## UGE4 UDP-glucose 4-epimerase 4, Arabidopsis thaliana

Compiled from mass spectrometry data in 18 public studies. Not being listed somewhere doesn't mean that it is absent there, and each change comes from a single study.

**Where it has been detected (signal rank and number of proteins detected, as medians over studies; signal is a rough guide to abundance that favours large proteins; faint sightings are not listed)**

  root: no. 2100 of 6600 (5 studies, 750 to 3600)
  seed: no. 2700 of 7800 (1 study)
  leaf: no. 2500 of 3800 (2 studies, 2200 to 2800)
  seedling: no. 3300 of 5600 (6 studies, 1500 to 3900)
  shoot: no. 3300 of 5300 (2 studies, 3000 to 3500)

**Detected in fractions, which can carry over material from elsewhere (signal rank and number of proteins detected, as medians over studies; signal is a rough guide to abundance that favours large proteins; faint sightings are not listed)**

  hypocotyl, cytosol: no. 660 of 2900 (1 study)
  cell suspension culture, soluble fraction: no. 1800 of 6000 (1 study)

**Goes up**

  Arabidopsis thaliana Col-0 plants | nitrogen starvation vs control with nitrogen | 2.9-fold (n=4)
  Arabidopsis thaliana plants | nitrogen starvation vs control with nitrogen, in atg5 knockout | 3.4-fold (n=4)
  Arabidopsis thaliana plants | nitrogen starvation vs control with nitrogen, in atg7 knockout | 4.1-fold (n=4)
  Arabidopsis thaliana plants | nitrogen starvation vs control with nitrogen, in atg8 nine-gene mutant | 3.6-fold (n=4)

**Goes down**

  whole seedlings of Arabidopsis thaliana Col-0 grown 3 days in the dark | 96 h white light vs 0 h (etiolated) | 5.4-fold (n=3)

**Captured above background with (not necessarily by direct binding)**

  streptavidin pull-downs from roots of Arabidopsis thaliana seedlings fed biotin | CASP1-TurboID vs cytosolic TurboID | 6.9-fold (n=3)